## Plasma proteome of human COVID-19 patients in the acute phase compared with recovery

Plasma from critically ill COVID-19 patients was sampled during the acute illness and again from the same patients after recovery, across two pandemic waves. Proteins were captured on silica-based StrataClean beads and measured by label-free mass spectrometry. Acute severe COVID-19 involves strong systemic inflammation, which prompts the liver to change its output of acute-phase proteins.

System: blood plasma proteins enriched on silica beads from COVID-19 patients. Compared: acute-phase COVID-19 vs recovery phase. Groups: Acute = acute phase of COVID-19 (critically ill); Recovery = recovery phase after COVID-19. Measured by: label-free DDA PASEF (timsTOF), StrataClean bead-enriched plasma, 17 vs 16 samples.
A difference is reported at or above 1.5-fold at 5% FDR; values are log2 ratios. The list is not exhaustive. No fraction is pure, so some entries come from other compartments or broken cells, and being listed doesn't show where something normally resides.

Of 261 proteins compared, 10 were higher and 8 lower in “Acute” than in “Recovery”.

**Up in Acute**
* Serum amyloid A-2 protein (SAA2)	+2.8, 16/17 agree
* Tsukushi (TSKU)	+2.4, 16/16 agree
* C-reactive protein (CRP)	+2.1, 16/17 agree
* Ficolin-3 (FCN3)	+2.0, 10/13 agree
* Serum amyloid A-1 protein (SAA1)	+2.0, 16/17 agree
* Protein S100-A9 (S100A9)	+1.5, 14/17 agree
* Lipopolysaccharide-binding protein (LBP)	+1.4, 15/17 agree
* Mannosyl-oligosaccharide 1,2-alpha-mannosidase IA (MAN1A1)	+1.4, 16/16 agree
* Angiogenin (ANG)	+1.4, 14/17 agree
* Apolipoprotein A-V (APOA5)	+1.0, 14/16 agree

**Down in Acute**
* Apolipoprotein C-I (APOC1)	-1.4, 17/17 agree
* Selenoprotein P (SELENOP)	-1.2, 14/16 agree
* Protein AMBP (AMBP)	-1.1, 17/17 agree
* Inter-alpha-trypsin inhibitor heavy chain H2 (ITIH2)	-1.1, 17/17 agree
* Apolipoprotein C-IV (APOC4)	-0.9, 13/14 agree
* CD5 antigen-like (CD5L)	-0.9, 13/17 agree
* Kallistatin (SERPINA4)	-0.7, 14/17 agree
* Apolipoprotein E (APOE)	-0.6, 17/17 agree

The classical acute-phase reactants serum amyloid A-1 and A-2, C-reactive protein and lipopolysaccharide-binding protein are higher in the acute phase, together with the neutrophil-derived alarmin S100-A9. Selenoprotein P, several apolipoproteins and CD5 antigen-like are lower, in line with the drop in negative acute-phase and lipoprotein-associated proteins during inflammation. The acute samples come from intensive care, where treatments such as dexamethasone may also shape plasma composition.